Cd302 (CD302 antigen), Rattus norvegicus [Q5FVR3]

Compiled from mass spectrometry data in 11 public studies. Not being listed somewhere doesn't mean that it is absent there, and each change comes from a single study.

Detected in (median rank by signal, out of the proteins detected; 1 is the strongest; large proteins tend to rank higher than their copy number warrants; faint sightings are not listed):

* biotube graft  no. 1100 of 1600 (1 study)
* liver  no. 2100 of 3900 (6 studies, 1200 to 3600)
* bone marrow mesenchymal stromal cells  no. 4300 of 7300 (1 study)

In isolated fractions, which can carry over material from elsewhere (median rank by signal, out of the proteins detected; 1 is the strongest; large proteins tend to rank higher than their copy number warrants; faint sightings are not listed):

* liver, microsomes  no. 860 of 5400 (1 study)

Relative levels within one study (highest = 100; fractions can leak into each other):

* microvascular fragment spheroids 100, angiotumoroids 35

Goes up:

* bile acid diet (1% w/w, 10 days) vs control diet — colonic epithelial cells isolated from male Wistar Munich rats — 1.4x (n=5)

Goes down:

* angiotumoroid (tumor cells plus microvascular fragments) vs microvascular fragment spheroid — angiotumoroids of primary rat breast tumor cells co-cultured with adipose-derived microvascular fragments in low-attachment culture vs spheroids of rat adipose-derived microvascular fragments grown in low-attachment culture — 2.8x (n=4)